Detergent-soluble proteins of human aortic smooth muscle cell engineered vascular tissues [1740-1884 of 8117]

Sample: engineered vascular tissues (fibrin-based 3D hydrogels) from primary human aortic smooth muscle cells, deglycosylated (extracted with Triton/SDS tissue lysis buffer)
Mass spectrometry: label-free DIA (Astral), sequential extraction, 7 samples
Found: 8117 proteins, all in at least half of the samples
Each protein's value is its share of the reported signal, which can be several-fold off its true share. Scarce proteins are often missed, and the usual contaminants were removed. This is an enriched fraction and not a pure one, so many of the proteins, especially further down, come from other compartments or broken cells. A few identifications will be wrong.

{"Rank": 1740, "Gene": "ATP6V1D", "Accession": "Q9Y5K8", "Protein": "V-type proton ATPase subunit D", "Amount (ppm)": 73}
{"Rank": 1741, "Gene": "CPD", "Accession": "O75976", "Protein": "Carboxypeptidase D", "Amount (ppm)": 73}
{"Rank": 1742, "Gene": "PITPNA", "Accession": "Q00169", "Protein": "Phosphatidylinositol transfer protein alpha isoform", "Amount (ppm)": 73}
{"Rank": 1743, "Gene": "RBMS1", "Accession": "P29558", "Protein": "RNA-binding motif, single-stranded-interacting protein 1", "Amount (ppm)": 73}
{"Rank": 1744, "Gene": "COMMD9", "Accession": "Q9P000", "Protein": "COMM domain-containing protein 9", "Amount (ppm)": 73}
{"Rank": 1745, "Gene": "DDX46", "Accession": "Q7L014", "Protein": "Probable ATP-dependent RNA helicase DDX46", "Amount (ppm)": 73}
{"Rank": 1746, "Gene": "PBXIP1", "Accession": "Q96AQ6", "Protein": "Pre-B-cell leukemia transcription factor-interacting protein 1", "Amount (ppm)": 73}
{"Rank": 1747, "Gene": "IGF2BP2", "Accession": "Q9Y6M1", "Protein": "Insulin-like growth factor 2 mRNA-binding protein 2", "Amount (ppm)": 73}
{"Rank": 1748, "Gene": "RRAGC", "Accession": "Q9HB90", "Protein": "Ras-related GTP-binding protein C", "Amount (ppm)": 73}
{"Rank": 1749, "Gene": "DYNLL2", "Accession": "Q3MHR3", "Protein": "Dynein light chain 2, cytoplasmic", "Amount (ppm)": 73}
{"Rank": 1750, "Gene": "RHOG", "Accession": "P84095", "Protein": "Rho-related GTP-binding protein RhoG", "Amount (ppm)": 73}
{"Rank": 1751, "Gene": "CDK5RAP3", "Accession": "Q96JB5", "Protein": "CDK5 regulatory subunit-associated protein 3", "Amount (ppm)": 73}
{"Rank": 1752, "Gene": "EIF5B", "Accession": "O60841", "Protein": "Eukaryotic translation initiation factor 5B", "Amount (ppm)": 72}
{"Rank": 1753, "Gene": "ATXN2L", "Accession": "Q8WWM7", "Protein": "Ataxin-2-like protein", "Amount (ppm)": 72}
{"Rank": 1754, "Gene": "TYMP", "Accession": "P19971", "Protein": "Thymidine phosphorylase", "Amount (ppm)": 72}
{"Rank": 1755, "Gene": "CYP51A1", "Accession": "Q16850", "Protein": "Lanosterol 14-alpha demethylase", "Amount (ppm)": 72}
{"Rank": 1756, "Gene": "PC", "Accession": "P11498", "Protein": "Pyruvate carboxylase, mitochondrial", "Amount (ppm)": 72}
{"Rank": 1757, "Gene": "LZIC", "Accession": "Q8WZA0", "Protein": "Protein LZIC", "Amount (ppm)": 72}
{"Rank": 1758, "Gene": "ABCC1", "Accession": "P33527", "Protein": "Multidrug resistance-associated protein 1", "Amount (ppm)": 72}
{"Rank": 1759, "Gene": "CARHSP1", "Accession": "Q9Y2V2", "Protein": "Calcium-regulated heat-stable protein 1", "Amount (ppm)": 72}
{"Rank": 1760, "Gene": "OSBPL8", "Accession": "Q9BZF1", "Protein": "Oxysterol-binding protein-related protein 8", "Amount (ppm)": 72}
{"Rank": 1761, "Gene": "SAMHD1", "Accession": "Q9Y3Z3", "Protein": "Deoxynucleoside triphosphate triphosphohydrolase SAMHD1", "Amount (ppm)": 72}
{"Rank": 1762, "Gene": "PTPN11", "Accession": "Q06124", "Protein": "Tyrosine-protein phosphatase non-receptor type 11", "Amount (ppm)": 72}
{"Rank": 1763, "Gene": "RUFY1", "Accession": "Q96T51", "Protein": "RUN and FYVE domain-containing protein 1", "Amount (ppm)": 72}
{"Rank": 1764, "Gene": "GHITM", "Accession": "Q9H3K2", "Protein": "Growth hormone-inducible transmembrane protein", "Amount (ppm)": 72}
{"Rank": 1765, "Gene": "FECH", "Accession": "P22830", "Protein": "Ferrochelatase, mitochondrial", "Amount (ppm)": 72}
{"Rank": 1766, "Gene": "VTI1B", "Accession": "Q9UEU0", "Protein": "Vesicle transport through interaction with t-SNAREs homolog 1B", "Amount (ppm)": 72}
{"Rank": 1767, "Gene": "FUCA1", "Accession": "P04066", "Protein": "Tissue alpha-L-fucosidase", "Amount (ppm)": 72}
{"Rank": 1768, "Gene": "CHID1", "Accession": "Q9BWS9", "Protein": "Chitinase domain-containing protein 1", "Amount (ppm)": 72}
{"Rank": 1769, "Gene": "FUCA2", "Accession": "Q9BTY2", "Protein": "Plasma alpha-L-fucosidase", "Amount (ppm)": 72}
{"Rank": 1770, "Gene": "NT5DC2", "Accession": "Q9H857", "Protein": "5'-nucleotidase domain-containing protein 2", "Amount (ppm)": 72}
{"Rank": 1771, "Gene": "PGP", "Accession": "A6NDG6", "Protein": "Glycerol-3-phosphate phosphatase", "Amount (ppm)": 72}
{"Rank": 1772, "Gene": "POLM", "Accession": "Q9NP87", "Protein": "DNA-directed DNA/RNA polymerase mu", "Amount (ppm)": 72}
{"Rank": 1773, "Gene": "ASNS", "Accession": "P08243", "Protein": "Asparagine synthetase [glutamine-hydrolyzing]", "Amount (ppm)": 72}
{"Rank": 1774, "Gene": "MRPL37", "Accession": "Q9BZE1", "Protein": "Large ribosomal subunit protein mL37", "Amount (ppm)": 72}
{"Rank": 1775, "Gene": "FN3KRP", "Accession": "Q9HA64", "Protein": "Ketosamine-3-kinase", "Amount (ppm)": 71}
{"Rank": 1776, "Gene": "NSUN2", "Accession": "Q08J23", "Protein": "RNA cytosine C(5)-methyltransferase NSUN2", "Amount (ppm)": 71}
{"Rank": 1777, "Gene": "BAG6", "Accession": "P46379", "Protein": "Large proline-rich protein BAG6", "Amount (ppm)": 71}
{"Rank": 1778, "Gene": "LGMN", "Accession": "Q99538", "Protein": "Legumain", "Amount (ppm)": 71}
{"Rank": 1779, "Gene": "EML4", "Accession": "Q9HC35", "Protein": "Echinoderm microtubule-associated protein-like 4", "Amount (ppm)": 71}
{"Rank": 1780, "Gene": "HCFC1", "Accession": "P51610", "Protein": "Host cell factor 1", "Amount (ppm)": 71}
{"Rank": 1781, "Gene": "DHRS4", "Accession": "Q9BTZ2", "Protein": "Dehydrogenase/reductase SDR family member 4", "Amount (ppm)": 71}
{"Rank": 1782, "Gene": "TSG101", "Accession": "Q99816", "Protein": "Tumor susceptibility gene 101 protein", "Amount (ppm)": 71}
{"Rank": 1783, "Gene": "SEC16A", "Accession": "O15027", "Protein": "Protein transport protein Sec16A", "Amount (ppm)": 71}
{"Rank": 1784, "Gene": "ARMCX3", "Accession": "Q9UH62", "Protein": "Armadillo repeat-containing X-linked protein 3", "Amount (ppm)": 71}
{"Rank": 1785, "Gene": "FKBP14", "Accession": "Q9NWM8", "Protein": "Peptidyl-prolyl cis-trans isomerase FKBP14", "Amount (ppm)": 71}
{"Rank": 1786, "Gene": "DDRGK1", "Accession": "Q96HY6", "Protein": "DDRGK domain-containing protein 1", "Amount (ppm)": 71}
{"Rank": 1787, "Gene": "AP3M1", "Accession": "Q9Y2T2", "Protein": "AP-3 complex subunit mu-1", "Amount (ppm)": 71}
{"Rank": 1788, "Gene": "AP3D1", "Accession": "O14617", "Protein": "AP-3 complex subunit delta-1", "Amount (ppm)": 71}
{"Rank": 1789, "Gene": "SCAMP4", "Accession": "Q969E2", "Protein": "Secretory carrier-associated membrane protein 4", "Amount (ppm)": 71}
{"Rank": 1790, "Gene": "TMEM33", "Accession": "P57088", "Protein": "Transmembrane protein 33", "Amount (ppm)": 71}
{"Rank": 1791, "Gene": "EXOC7", "Accession": "Q9UPT5", "Protein": "Exocyst complex component 7", "Amount (ppm)": 71}
{"Rank": 1792, "Gene": "COG5", "Accession": "Q9UP83", "Protein": "Conserved oligomeric Golgi complex subunit 5", "Amount (ppm)": 71}
{"Rank": 1793, "Gene": "SH3PXD2B", "Accession": "A1X283", "Protein": "SH3 and PX domain-containing protein 2B", "Amount (ppm)": 70}
{"Rank": 1794, "Gene": "WASF2", "Accession": "Q9Y6W5", "Protein": "Actin-binding protein WASF2", "Amount (ppm)": 70}
{"Rank": 1795, "Gene": "PBDC1", "Accession": "Q9BVG4", "Protein": "Protein PBDC1", "Amount (ppm)": 70}
{"Rank": 1796, "Gene": "SEC61G", "Accession": "P60059", "Protein": "Protein transport protein Sec61 subunit gamma", "Amount (ppm)": 70}
{"Rank": 1797, "Gene": "EBP", "Accession": "Q15125", "Protein": "3-beta-hydroxysteroid-Delta(8),Delta(7)-isomerase", "Amount (ppm)": 70}
{"Rank": 1798, "Gene": "MT-ATP8", "Accession": "P03928", "Protein": "ATP synthase F(0) complex subunit 8", "Amount (ppm)": 70}
{"Rank": 1799, "Gene": "DPYD", "Accession": "Q12882", "Protein": "Dihydropyrimidine dehydrogenase [NADP(+)]", "Amount (ppm)": 70}
{"Rank": 1800, "Gene": "MTX2", "Accession": "O75431", "Protein": "Metaxin-2", "Amount (ppm)": 70}
{"Rank": 1801, "Gene": "LSM4", "Accession": "Q3ZBK6", "Protein": "U6 snRNA-associated Sm-like protein LSm4", "Amount (ppm)": 70}
{"Rank": 1802, "Gene": "CHMP2A", "Accession": "O43633", "Protein": "Charged multivesicular body protein 2a", "Amount (ppm)": 70}
{"Rank": 1803, "Gene": "VAC14", "Accession": "Q08AM6", "Protein": "Protein VAC14 homolog", "Amount (ppm)": 70}
{"Rank": 1804, "Gene": "EMC7", "Accession": "Q9NPA0", "Protein": "Endoplasmic reticulum membrane protein complex subunit 7", "Amount (ppm)": 70}
{"Rank": 1805, "Gene": "ALDH6A1", "Accession": "Q02252", "Protein": "Methylmalonate-semialdehyde/malonate-semialdehyde dehydrogenase [acylating], mitochondrial", "Amount (ppm)": 70}
{"Rank": 1806, "Gene": "PIN1", "Accession": "Q13526", "Protein": "Peptidyl-prolyl cis-trans isomerase NIMA-interacting 1", "Amount (ppm)": 70}
{"Rank": 1807, "Gene": "HUWE1", "Accession": "Q7Z6Z7", "Protein": "E3 ubiquitin-protein ligase HUWE1", "Amount (ppm)": 69}
{"Rank": 1808, "Gene": "PDCD10", "Accession": "Q9BUL8", "Protein": "Programmed cell death protein 10", "Amount (ppm)": 69}
{"Rank": 1809, "Gene": "SOD3", "Accession": "P08294", "Protein": "Extracellular superoxide dismutase [Cu-Zn]", "Amount (ppm)": 69}
{"Rank": 1810, "Gene": "TNFRSF10B", "Accession": "O14763", "Protein": "Tumor necrosis factor receptor superfamily member 10B", "Amount (ppm)": 69}
{"Rank": 1811, "Gene": "USP7", "Accession": "Q93009", "Protein": "Ubiquitin carboxyl-terminal hydrolase 7", "Amount (ppm)": 69}
{"Rank": 1812, "Gene": "SRP72", "Accession": "O76094", "Protein": "Signal recognition particle subunit SRP72", "Amount (ppm)": 69}
{"Rank": 1813, "Gene": "PLSCR1", "Accession": "O15162", "Protein": "Phospholipid scramblase 1", "Amount (ppm)": 69}
{"Rank": 1814, "Gene": "ADAM10", "Accession": "O14672", "Protein": "Disintegrin and metalloproteinase domain-containing protein 10", "Amount (ppm)": 69}
{"Rank": 1815, "Gene": "TMEM87A", "Accession": "Q8NBN3", "Protein": "Transmembrane protein 87A", "Amount (ppm)": 69}
{"Rank": 1816, "Gene": "QSOX1", "Accession": "O00391", "Protein": "Sulfhydryl oxidase 1", "Amount (ppm)": 69}
{"Rank": 1817, "Gene": "SKIC3", "Accession": "Q6PGP7", "Protein": "Superkiller complex protein 3", "Amount (ppm)": 69}
{"Rank": 1818, "Gene": "ITPR2", "Accession": "Q14571", "Protein": "Inositol 1,4,5-trisphosphate-gated calcium channel ITPR2", "Amount (ppm)": 69}
{"Rank": 1819, "Gene": "PSMB9", "Accession": "P28065", "Protein": "Proteasome subunit beta type-9", "Amount (ppm)": 69}
{"Rank": 1820, "Gene": "MTAP", "Accession": "Q13126", "Protein": "S-methyl-5'-thioadenosine phosphorylase", "Amount (ppm)": 68}
{"Rank": 1821, "Gene": "WDR77", "Accession": "Q9BQA1", "Protein": "Methylosome protein WDR77", "Amount (ppm)": 68}
{"Rank": 1822, "Gene": "PPP1R2", "Accession": "P41236", "Protein": "Protein phosphatase inhibitor 2", "Amount (ppm)": 68}
{"Rank": 1823, "Gene": "ELMO2", "Accession": "Q96JJ3", "Protein": "Engulfment and cell motility protein 2", "Amount (ppm)": 68}
{"Rank": 1824, "Gene": "FAHD2A", "Accession": "Q96GK7", "Protein": "Oxaloacetate tautomerase FAHD2A, mitochondrial", "Amount (ppm)": 68}
{"Rank": 1825, "Gene": "EFL1", "Accession": "Q7Z2Z2", "Protein": "Elongation factor-like GTPase 1", "Amount (ppm)": 68}
{"Rank": 1826, "Gene": "SF3A1", "Accession": "Q15459", "Protein": "Splicing factor 3A subunit 1", "Amount (ppm)": 68}
{"Rank": 1827, "Gene": "FKRP", "Accession": "Q9H9S5", "Protein": "Ribitol 5-phosphate transferase FKRP", "Amount (ppm)": 68}
{"Rank": 1828, "Gene": "EMC1", "Accession": "Q8N766", "Protein": "ER membrane protein complex subunit 1", "Amount (ppm)": 68}
{"Rank": 1829, "Gene": "UTRN", "Accession": "P46939", "Protein": "Utrophin", "Amount (ppm)": 68}
{"Rank": 1830, "Gene": "APOO", "Accession": "Q9BUR5", "Protein": "MICOS complex subunit MIC26", "Amount (ppm)": 68}
{"Rank": 1831, "Gene": "TM9SF1", "Accession": "O15321", "Protein": "Transmembrane 9 superfamily member 1", "Amount (ppm)": 68}
{"Rank": 1832, "Gene": "CAPZA2", "Accession": "P47755", "Protein": "F-actin-capping protein subunit alpha-2", "Amount (ppm)": 68}
{"Rank": 1833, "Gene": "SEL1L", "Accession": "Q9UBV2", "Protein": "Protein sel-1 homolog 1", "Amount (ppm)": 68}
{"Rank": 1834, "Gene": "SNX17", "Accession": "Q15036", "Protein": "Sorting nexin-17", "Amount (ppm)": 68}
{"Rank": 1835, "Gene": "CLINT1", "Accession": "Q14677", "Protein": "Clathrin interactor 1", "Amount (ppm)": 68}
{"Rank": 1836, "Gene": "KPNA4", "Accession": "O00629", "Protein": "Importin subunit alpha-3", "Amount (ppm)": 68}
{"Rank": 1837, "Gene": "UBA3", "Accession": "Q8TBC4", "Protein": "NEDD8-activating enzyme E1 catalytic subunit", "Amount (ppm)": 68}
{"Rank": 1838, "Gene": "PTRH2", "Accession": "Q9Y3E5", "Protein": "Peptidyl-tRNA hydrolase 2, mitochondrial", "Amount (ppm)": 68}
{"Rank": 1839, "Gene": "DYNC1LI1", "Accession": "Q9Y6G9", "Protein": "Cytoplasmic dynein 1 light intermediate chain 1", "Amount (ppm)": 68}
{"Rank": 1840, "Gene": "TOR1AIP2", "Accession": "Q8NFQ8", "Protein": "Torsin-1A-interacting protein 2", "Amount (ppm)": 67}
{"Rank": 1841, "Gene": "EIF2AK2", "Accession": "P19525", "Protein": "Interferon-induced, double-stranded RNA-activated protein kinase", "Amount (ppm)": 67}
{"Rank": 1842, "Gene": "CDH2", "Accession": "P19022", "Protein": "Cadherin-2", "Amount (ppm)": 67}
{"Rank": 1843, "Gene": "ARHGAP17", "Accession": "Q68EM7", "Protein": "Rho GTPase-activating protein 17", "Amount (ppm)": 67}
{"Rank": 1844, "Gene": "MTCH1", "Accession": "Q9NZJ7", "Protein": "Mitochondrial carrier homolog 1", "Amount (ppm)": 67}
{"Rank": 1845, "Gene": "PSPH", "Accession": "P78330", "Protein": "Phosphoserine phosphatase", "Amount (ppm)": 67}
{"Rank": 1846, "Gene": "ATP5MK", "Accession": "Q96IX5", "Protein": "ATP synthase F(0) complex subunit k, mitochondrial", "Amount (ppm)": 67}
{"Rank": 1847, "Gene": "TMEM126A", "Accession": "Q9H061", "Protein": "Transmembrane protein 126A", "Amount (ppm)": 67}
{"Rank": 1848, "Gene": "GALK1", "Accession": "P51570", "Protein": "Galactokinase", "Amount (ppm)": 67}
{"Rank": 1849, "Gene": "MYO1D", "Accession": "O94832", "Protein": "Unconventional myosin-Id", "Amount (ppm)": 67}
{"Rank": 1850, "Gene": "ALDH4A1", "Accession": "P30038", "Protein": "Delta-1-pyrroline-5-carboxylate dehydrogenase, mitochondrial", "Amount (ppm)": 67}
{"Rank": 1851, "Gene": "CASK", "Accession": "O14936", "Protein": "Peripheral plasma membrane protein CASK", "Amount (ppm)": 67}
{"Rank": 1852, "Gene": "PTGES2", "Accession": "Q9H7Z7", "Protein": "Prostaglandin E synthase 2", "Amount (ppm)": 67}
{"Rank": 1853, "Gene": "VAPB", "Accession": "O95292", "Protein": "Vesicle-associated membrane protein-associated protein B/C", "Amount (ppm)": 67}
{"Rank": 1854, "Gene": "VKORC1", "Accession": "Q9BQB6", "Protein": "Vitamin K epoxide reductase complex subunit 1", "Amount (ppm)": 67}
{"Rank": 1855, "Gene": "FAU", "Accession": "P62861", "Protein": "Ubiquitin-like FUBI-ribosomal protein eS30 fusion protein", "Amount (ppm)": 67}
{"Rank": 1856, "Gene": "COX20", "Accession": "Q5RI15", "Protein": "Cytochrome c oxidase assembly protein COX20, mitochondrial", "Amount (ppm)": 67}
{"Rank": 1857, "Gene": "ENOPH1", "Accession": "Q9UHY7", "Protein": "Enolase-phosphatase E1", "Amount (ppm)": 67}
{"Rank": 1858, "Gene": "TMT1A", "Accession": "Q9H8H3", "Protein": "Thiol S-methyltransferase TMT1A", "Amount (ppm)": 67}
{"Rank": 1859, "Gene": "NDUFAF2", "Accession": "Q8N183", "Protein": "NADH dehydrogenase [ubiquinone] 1 alpha subcomplex assembly factor 2", "Amount (ppm)": 67}
{"Rank": 1860, "Gene": "DRG1", "Accession": "Q3MHP5", "Protein": "Developmentally-regulated GTP-binding protein 1", "Amount (ppm)": 67}
{"Rank": 1861, "Gene": "METAP1", "Accession": "P53582", "Protein": "Methionine aminopeptidase 1", "Amount (ppm)": 66}
{"Rank": 1862, "Gene": "PSME3", "Accession": "P61289", "Protein": "Proteasome activator complex subunit 3", "Amount (ppm)": 66}
{"Rank": 1863, "Gene": "ME3", "Accession": "Q16798", "Protein": "NADP-dependent malic enzyme, mitochondrial", "Amount (ppm)": 66}
{"Rank": 1864, "Gene": "POGLUT1", "Accession": "Q8NBL1", "Protein": "Protein O-glucosyltransferase 1", "Amount (ppm)": 66}
{"Rank": 1865, "Gene": "JAM3", "Accession": "Q9BX67", "Protein": "Junctional adhesion molecule C", "Amount (ppm)": 66}
{"Rank": 1866, "Gene": "LIF", "Accession": "P15018", "Protein": "Leukemia inhibitory factor", "Amount (ppm)": 66}
{"Rank": 1867, "Gene": "PURB", "Accession": "Q96QR8", "Protein": "Transcriptional regulator protein Pur-beta", "Amount (ppm)": 66}
{"Rank": 1868, "Gene": "CLIP2", "Accession": "Q9UDT6", "Protein": "CAP-Gly domain-containing linker protein 2", "Amount (ppm)": 66}
{"Rank": 1869, "Gene": "PFDN4", "Accession": "Q2TBR6", "Protein": "Prefoldin subunit 4", "Amount (ppm)": 65}
{"Rank": 1870, "Gene": "GOLPH3", "Accession": "Q9H4A6", "Protein": "Golgi phosphoprotein 3", "Amount (ppm)": 65}
{"Rank": 1871, "Gene": "GALNT5", "Accession": "Q7Z7M9", "Protein": "Polypeptide N-acetylgalactosaminyltransferase 5", "Amount (ppm)": 65}
{"Rank": 1872, "Gene": "SUPT16H", "Accession": "Q9Y5B9", "Protein": "FACT complex subunit SPT16", "Amount (ppm)": 65}
{"Rank": 1873, "Gene": "ERGIC3", "Accession": "Q9Y282", "Protein": "Endoplasmic reticulum-Golgi intermediate compartment protein 3", "Amount (ppm)": 65}
{"Rank": 1874, "Gene": "CLN5", "Accession": "O75503", "Protein": "Bis(monoacylglycero)phosphate synthase CLN5", "Amount (ppm)": 65}
{"Rank": 1875, "Gene": "PREB", "Accession": "Q9HCU5", "Protein": "Guanine nucleotide-exchange factor SEC12", "Amount (ppm)": 65}
{"Rank": 1876, "Gene": "CCS", "Accession": "O14618", "Protein": "Copper chaperone for superoxide dismutase", "Amount (ppm)": 65}
{"Rank": 1877, "Gene": "TLN2", "Accession": "Q9Y4G6", "Protein": "Talin-2", "Amount (ppm)": 65}
{"Rank": 1878, "Gene": "THOP1", "Accession": "P52888", "Protein": "Thimet oligopeptidase", "Amount (ppm)": 65}
{"Rank": 1879, "Gene": "GPC1", "Accession": "P35052", "Protein": "Glypican-1", "Amount (ppm)": 65}
{"Rank": 1880, "Gene": "CCDC47", "Accession": "Q96A33", "Protein": "PAT complex subunit CCDC47", "Amount (ppm)": 65}
{"Rank": 1881, "Gene": "PNPT1", "Accession": "Q8TCS8", "Protein": "Polyribonucleotide nucleotidyltransferase 1, mitochondrial", "Amount (ppm)": 65}
{"Rank": 1882, "Gene": "RBM4B", "Accession": "Q9BQ04", "Protein": "RNA-binding protein 4B", "Amount (ppm)": 65}
{"Rank": 1883, "Gene": "ERLEC1", "Accession": "Q96DZ1", "Protein": "Endoplasmic reticulum lectin 1", "Amount (ppm)": 65}
{"Rank": 1884, "Gene": "TMEM167A", "Accession": "Q148I3", "Protein": "Protein kish-A", "Amount (ppm)": 65}